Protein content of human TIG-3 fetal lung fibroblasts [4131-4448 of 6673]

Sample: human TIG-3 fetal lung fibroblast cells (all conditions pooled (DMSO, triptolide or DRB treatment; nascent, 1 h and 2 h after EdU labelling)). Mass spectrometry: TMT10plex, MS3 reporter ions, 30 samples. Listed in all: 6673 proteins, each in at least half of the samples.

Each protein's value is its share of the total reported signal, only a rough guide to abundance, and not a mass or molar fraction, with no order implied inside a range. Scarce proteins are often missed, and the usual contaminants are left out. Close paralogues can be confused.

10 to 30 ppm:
A0A384MDT0 (Epididymis secretory sperm binding protein); ACADM (Medium-chain specific acyl-CoA dehydrogenase, mitochondrial); ACAP3 (Arf-GAP with coiled-coil, ANK repeat and PH domain-containing protein 3); ACSL1 (Long-chain-fatty-acid--CoA ligase 1); ADNP2 (Activity-dependent neuroprotector homeobox protein 2); ADPGK (ADP-dependent glucokinase); AGGF1 (Angiogenic factor with G patch and FHA domains 1); AIDA (Axin interactor, dorsalization-associated protein); AIFM2 (Ferroptosis suppressor protein 1); AK2 (Adenylate kinase 2, mitochondrial); ANAPC10 (Anaphase-promoting complex subunit 10); ANAPC2 (Anaphase-promoting complex subunit 2); ARHGAP12 (Rho GTPase-activating protein 12); ARHGEF28 (Rho guanine nucleotide exchange factor 28); ATP7A (Copper-transporting ATPase 1); B4DZC9 (non-specific serine/threonine protein kinase); BBX (HMG box transcription factor BBX); BCL9L (B-cell CLL/lymphoma 9-like protein); BCR (Breakpoint cluster region protein); BRMS1L (Breast cancer metastasis-suppressor 1-like protein); C1orf174 (UPF0688 protein C1orf174); C2CD5 (C2 domain-containing protein 5); CABIN1 (Calcineurin-binding protein cabin-1).
CAMK4 (Calcium/calmodulin-dependent protein kinase type IV); CARD19 (Caspase recruitment domain-containing protein 19); CASP4 (Caspase-4); CCDC85C (Coiled-coil domain-containing protein 85C); CCNL2 (Cyclin-L2); CCNT2 (Cyclin-T2); CD47 (Leukocyte surface antigen CD47); CDC42EP3 (Cdc42 effector protein 3); CDC45 (Cell division control protein 45 homolog); CDCA5 (Sororin); CDK8 (Cyclin-dependent kinase 8); CDKAL1 (Threonylcarbamoyladenosine tRNA methylthiotransferase); CDS2 (Phosphatidate cytidylyltransferase 2); CELF2 (CUGBP Elav-like family member 2); CENPB (Major centromere autoantigen B); CENPQ (Centromere protein Q); CEP135 (Centrosomal protein of 135 kDa); CEP89 (Centrosomal protein of 89 kDa); CFAP337 (Cilia- and flagella-associated protein 337); CHD6 (Chromodomain-helicase-DNA-binding protein 6); CHMP7 (Charged multivesicular body protein 7); CHTF18 (Chromosome transmission fidelity protein 18 homolog); CHTOP (Chromatin target of PRMT1 protein).
CISD2 (CDGSH iron-sulfur domain-containing protein 2); CLEC16A (Protein CLEC16A); CLK3 (Dual specificity protein kinase CLK3); CLPTM1L (Lipid scramblase CLPTM1L); CNOT4 (CCR4-NOT transcription complex subunit 4); CNOT8 (CCR4-NOT transcription complex subunit 8); CNPY3 (Protein canopy homolog 3); COL1A1; COMMD9 (COMM domain-containing protein 9); COX6C (Cytochrome c oxidase subunit 6C); COX7C (Cytochrome c oxidase subunit 7C, mitochondrial); CPPED1 (Serine/threonine-protein phosphatase CPPED1); CPSF4 (Cleavage and polyadenylation specificity factor subunit 4); CREB3L1 (Cyclic AMP-responsive element-binding protein 3-like protein 1); CROT (Peroxisomal carnitine O-octanoyltransferase); CSTF2T (Cleavage stimulation factor subunit 2 tau variant); CTPS2 (CTP synthase 2); CTSD (Cathepsin D); CYBRD1 (Plasma membrane ascorbate-dependent reductase CYBRD1); CYLD (Ubiquitin carboxyl-terminal hydrolase CYLD); DAB2IP (Disabled homolog 2-interacting protein); DBT (Lipoamide acyltransferase component of branched-chain alpha-keto acid dehydrogenase complex, mitochondrial); DCPS (m7GpppX diphosphatase).
DDAH2 (Putative hydrolase DDAH2); DENND5A (DENN domain-containing protein 5A); DHX35 (Probable ATP-dependent RNA helicase DHX35); DKFZp686O12165 (Fibronectin); DKFZp686O15119 (glutaminase); DNAJB2 (DnaJ homolog subfamily B member 2); DPCD (Protein DPCD); DR1 (Protein Dr1); DROSHA (Ribonuclease 3); DSEL (Dermatan-sulfate epimerase-like protein); DYNLL1 (Dynein light chain 1, cytoplasmic); ECM1 (Extracellular matrix protein 1); EDRF1 (Erythroid differentiation-related factor 1); EEF2K (Eukaryotic elongation factor 2 kinase); ELL2 (RNA polymerase II elongation factor ELL2); EMC4 (ER membrane protein complex subunit 4); EOGT (EGF domain-specific O-linked N-acetylglucosamine transferase); EPS8L2 (Epidermal growth factor receptor kinase substrate 8-like protein 2); ERVK3-1 (Endogenous retrovirus group K3 member 1); ESS2 (Splicing factor ESS-2 homolog); EZH2 (Histone-lysine N-methyltransferase EZH2); FAM114A2 (Protein FAM114A2); FAM76A (Protein FAM76A).
FBLN2 (Fibulin-2); FBXO11 (F-box only protein 11); FBXO30 (F-box only protein 30); FBXO9 (F-box only protein 9); FCHSD1 (F-BAR and double SH3 domains protein 1); FHL1 (Four and a half LIM domains protein 1); FLAD1 (FAD synthase); GALE (UDP-glucose 4-epimerase); GALNT6 (Polypeptide N-acetylgalactosaminyltransferase 6); GEMIN6 (Gem-associated protein 6); GNG12 (Guanine nucleotide-binding protein G(I)/G(S)/G(O) subunit gamma-12); GNPDA2 (Glucosamine-6-phosphate deaminase 2); GNS (N-acetylglucosamine-6-sulfatase); GOT1 (Aspartate aminotransferase, cytoplasmic); GPAT4 (Glycerol-3-phosphate acyltransferase 4); GPATCH11 (G patch domain-containing protein 11); GSTCD (Glutathione S-transferase C-terminal domain-containing protein); GTF3C6 (General transcription factor 3C polypeptide 6); GXYLT1 (Glucoside xylosyltransferase 1); GYG1 (Glycogenin-1); H6PD (GDH/6PGL endoplasmic bifunctional protein); HDAC7 (Histone deacetylase 7); HELZ2 (3'-5' exoribonuclease HELZ2).
HIF1AN (Hypoxia-inducible factor 1-alpha inhibitor); HIRIP3 (HIRA-interacting protein 3); HMG20B (SWI/SNF-related matrix-associated actin-dependent regulator of chromatin subfamily E member 1-related); HOXB5 (Homeobox protein Hox-B5); HOXB6 (Homeobox protein Hox-B6); I1SRC5 (UBE2L3/KRAS fusion protein); IDH3A (Isocitrate dehydrogenase [NAD] subunit alpha, mitochondrial); IDH3B (Isocitrate dehydrogenase [NAD] subunit beta, mitochondrial); IFT74 (Intraflagellar transport protein 74 homolog); IMPACT (Protein IMPACT); IMPDH1 (Inosine-5'-monophosphate dehydrogenase 1); ING5 (Inhibitor of growth protein 5); IPO13 (Importin-13); IQGAP2 (Ras GTPase-activating-like protein IQGAP2); IRAK1 (Interleukin-1 receptor-associated kinase 1); IRS1 (Insulin receptor substrate 1); ITGA11 (Integrin alpha-11); ITGB5 (Integrin beta-5); JUN (Transcription factor Jun); KANSL1 (KAT8 regulatory NSL complex subunit 1); KAT5 (Histone acetyltransferase KAT5); KATNAL1 (Katanin p60 ATPase-containing subunit A-like 1); KCTD5 (BTB/POZ domain-containing protein KCTD5).
KIAA1217 (Sickle tail protein homolog); KIF18A (Kinesin-like protein KIF18A); KIF3A (Kinesin-like protein KIF3A); KLC4 (Kinesin light chain 4); LAMA4 (Laminin subunit alpha-4); LAMTOR2 (Ragulator complex protein LAMTOR2); LANCL2 (LanC-like protein 2); LDB1 (LIM domain-binding protein 1); LIN54 (Protein lin-54 homolog); LIN9 (Protein lin-9 homolog); LNPK (Endoplasmic reticulum junction formation protein lunapark); LPAR1 (Lysophosphatidic acid receptor 1); LRRC17 (Leucine-rich repeat-containing protein 17); LYN (Tyrosine-protein kinase Lyn); LZTS1 (Leucine zipper putative tumor suppressor 1); MAFG (Transcription factor MafG); MAMDC2 (MAM domain-containing protein 2); MAP4K3 (Mitogen-activated protein kinase kinase kinase kinase 3); MAPK3 (Mitogen-activated protein kinase 3); MAPK7 (Mitogen-activated protein kinase 7); MAPRE3 (Microtubule-associated protein RP/EB family member 3); MARCHF5 (E3 ubiquitin-protein ligase MARCHF5); MARCKSL1 (MARCKS-related protein).
MED18 (Mediator of RNA polymerase II transcription subunit 18); MEX3D (RNA-binding protein MEX3D); MNAT1 (CDK-activating kinase assembly factor MAT1); MPST (3-mercaptopyruvate sulfurtransferase); MRPS34 (Small ribosomal subunit protein mS34); MSRA (Mitochondrial peptide methionine sulfoxide reductase); MTF2 (Metal-response element-binding transcription factor 2); MTHFD2 (Bifunctional methylenetetrahydrofolate dehydrogenase/cyclohydrolase, mitochondrial); MTIF2 (Translation initiation factor IF-2, mitochondrial); NACAD (NAC-alpha domain-containing protein 1); NAE1 (NEDD8-activating enzyme E1 regulatory subunit); NCK2 (Cytoplasmic protein NCK2); ND1 (NADH-ubiquinone oxidoreductase chain 1); NDE1 (Nuclear distribution protein nudE homolog 1); NDUFA4 (Cytochrome c oxidase subunit NDUFA4); NDUFA5 (NADH dehydrogenase [ubiquinone] 1 alpha subcomplex subunit 5); NDUFS4 (NADH dehydrogenase [ubiquinone] iron-sulfur protein 4, mitochondrial); NEK6 (Serine/threonine-protein kinase Nek6); NIT2 (Omega-amidase NIT2); NME4 (Nucleoside diphosphate kinase, mitochondrial); NOMO3/NOMO2 (BOS complex subunit NOMO3); NOTCH3 (Neurogenic locus notch homolog protein 3); NR2F2 (COUP transcription factor 2).
NSMAF (Protein FAN); NTM (Neurotrimin); OSBPL2 (Oxysterol-binding protein-related protein 2); OSMR (Oncostatin-M-specific receptor subunit beta); PAAT (ATPase PAAT); PAN3 (PAN2-PAN3 deadenylation complex subunit PAN3); PANX1 (Pannexin-1); PCDHGA11 (Protocadherin gamma-A11); PCDHGB7 (Protocadherin gamma-B7); PCGF6 (Polycomb group RING finger protein 6); PCIF1 (mRNA (2'-O-methyladenosine-N(6)-)-methyltransferase); PDK1 ([Pyruvate dehydrogenase (acetyl-transferring)] kinase isozyme 1, mitochondrial); PGRMC1 (Membrane-associated progesterone receptor component 1); PGRMC2 (Membrane-associated progesterone receptor component 2); PHF8 (Histone lysine demethylase PHF8); PIK3R1 (Phosphatidylinositol 3-kinase regulatory subunit alpha); PITHD1 (PITH domain-containing protein 1); PMS2 (Mismatch repair endonuclease PMS2); PNP (Purine nucleoside phosphorylase); POLE3 (DNA polymerase epsilon subunit 3); POLR2H (DNA-directed RNA polymerases I, II, and III subunit RPABC3); POLR3F (DNA-directed RNA polymerase III subunit RPC6); PPAT (Amidophosphoribosyltransferase).
PPM1A (Protein phosphatase 1A); PPP1R2/PPP1R2B (Protein phosphatase inhibitor 2); PPP1R7 (Protein phosphatase 1 regulatory subunit 7); PPP2R1B (Serine/threonine-protein phosphatase 2A 65 kDa regulatory subunit A beta isoform); PPP4R2 (Serine/threonine-protein phosphatase 4 regulatory subunit 2); PRDM2 (PR domain zinc finger protein 2); PRKAB2 (5'-AMP-activated protein kinase subunit beta-2); PRPF39 (Pre-mRNA-processing factor 39); PSMF1 (Proteasome inhibitor PI31 subunit); PTGES2 (Prostaglandin E synthase 2); Q86U75; QTRT1 (Queuine tRNA-ribosyltransferase catalytic subunit 1); R3HDM1 (R3H domain-containing protein 1); RAB4A (Ras-related protein Rab-4A); RAB9A (Ras-related protein Rab-9A); RABL6 (Rab-like protein 6); RAD17 (Cell cycle checkpoint protein RAD17); RAD54B (DNA repair and recombination protein RAD54B); RAD54L2 (Helicase ARIP4); RAI1 (Retinoic acid-induced protein 1); RALGPS2 (Ras-specific guanine nucleotide-releasing factor RalGPS2); RBMX2 (RNA-binding motif protein, X-linked 2); REEP4 (Receptor expression-enhancing protein 4).
RILPL1 (RILP-like protein 1); RNASEH2C (Ribonuclease H2 subunit C); RP9 (Retinitis pigmentosa 9 protein); RPF1 (Ribosome production factor 1); RUNX1 (Runt-related transcription factor 1); SAAL1 (Protein SAAL1); SAMD4A (Protein Smaug homolog 1); SCAMP1 (Secretory carrier-associated membrane protein 1); SDC3 (Syndecan-3); SDCCAG8 (Serologically defined colon cancer antigen 8); SELENOH (Selenoprotein H); SENP5 (Sentrin-specific protease 5); SENP6 (Sentrin-specific protease 6); SH3PXD2A (SH3 and PX domain-containing protein 2A); SIL1 (Nucleotide exchange factor SIL1); SKA3 (Spindle and kinetochore-associated protein 3); SLC20A1 (Sodium-dependent phosphate transporter 1); SLC35E1 (Solute carrier family 35 member E1); SLC38A1 (Sodium-coupled neutral amino acid symporter 1); SLC7A5 (Large neutral amino acids transporter small subunit 1); SLIT2 (Slit homolog 2 protein); SMAD4 (Mothers against decapentaplegic homolog 4); SMAD5 (Mothers against decapentaplegic homolog 5).
SMG5 (Nonsense-mediated mRNA decay factor SMG5); SMG7 (Nonsense-mediated mRNA decay factor SMG7); SNX12 (Sorting nexin-12); SP3 (Transcription factor Sp3); SPARC (SPARC); SPINDOC (Spindlin interactor and repressor of chromatin-binding protein); SRP9 (Signal recognition particle 9 kDa protein); SRR (Serine racemase); SUFU (Suppressor of fused homolog); SUGT1 (Protein SGT1 homolog); SUPV3L1 (ATP-dependent RNA helicase SUPV3L1, mitochondrial); SUV39H1 (Histone-lysine N-methyltransferase SUV39H1); SYNJ2BP (Synaptojanin-2-binding protein); TAF10 (Transcription initiation factor TFIID subunit 10); TAF5 (Transcription initiation factor TFIID subunit 5); TAF9B (Transcription initiation factor TFIID subunit 9B); TANK (TRAF family member-associated NF-kappa-B activator); TATDN1 (Deoxyribonuclease TATDN1); TBC1D2 (TBC1 domain family member 2A); TBC1D23 (TBC1 domain family member 23); TCF3 (Transcription factor E2-alpha); TDRD3 (Tudor domain-containing protein 3); TDRD7 (Tudor domain-containing protein 7).
TEX264 (Testis-expressed protein 264); TIMM23/TIMM23B (Mitochondrial import inner membrane translocase subunit Tim23); TMED1 (Transmembrane emp24 domain-containing protein 1); TMEM11 (Transmembrane protein 11, mitochondrial); TNFRSF10B (Tumor necrosis factor receptor superfamily member 10B); TOM1 (Target of Myb1 membrane trafficking protein); TOR1AIP2 (Torsin-1A-interacting protein 2); TP53I11 (Tumor protein p53-inducible protein 11); TPST1 (Protein-tyrosine sulfotransferase 1); TRADD (Tumor necrosis factor receptor type 1-associated DEATH domain protein); TRAFD1 (TRAF-type zinc finger domain-containing protein 1); TRAPPC10 (Trafficking protein particle complex subunit 10); TRAPPC13 (Trafficking protein particle complex subunit 13); TRIM11 (E3 ubiquitin-protein ligase TRIM11); TRIM38 (E3 ubiquitin-protein ligase TRIM38); TRMT13 (tRNA:m(4)X modification enzyme TRM13 homolog); TRMT2A (tRNA (uracil-5-)-methyltransferase homolog A); TRPA1 (Transient receptor potential cation channel subfamily A member 1); TSC1-PDGFRB fusion (receptor protein-tyrosine kinase); TSC22D4 (TSC22 domain family protein 4); TSNAX (Translin-associated protein X); TTC9C (Tetratricopeptide repeat protein 9C); TUFT1 (Tuftelin).
UBA3 (NEDD8-activating enzyme E1 catalytic subunit); UBAP1 (Ubiquitin-associated protein 1); UBL7 (Ubiquitin-like protein 7); UBR3 (E3 ubiquitin-protein ligase UBR3); UBTD1 (Ubiquitin domain-containing protein 1); UBXN6 (UBX domain-containing protein 6); USP1 (Ubiquitin carboxyl-terminal hydrolase 1); VTI1B (Vesicle transport through interaction with t-SNAREs homolog 1B); WDR13 (WDR13); WRN (Bifunctional 3'-5' exonuclease/ATP-dependent helicase WRN); YARS2 (Tyrosine--tRNA ligase, mitochondrial); YPEL5 (Protein yippee-like 5); ZBTB1 (Zinc finger and BTB domain-containing protein 1); ZDHHC17 (Palmitoyltransferase ZDHHC17); ZFAND6 (AN1-type zinc finger protein 6); ZNF106 (Zinc finger protein 106); ZNF407 (Zinc finger protein 407); ZNG1B/ZNG1A/ZNG1E/… (Zinc-regulated GTPase metalloprotein activator 1B); ZUBR1.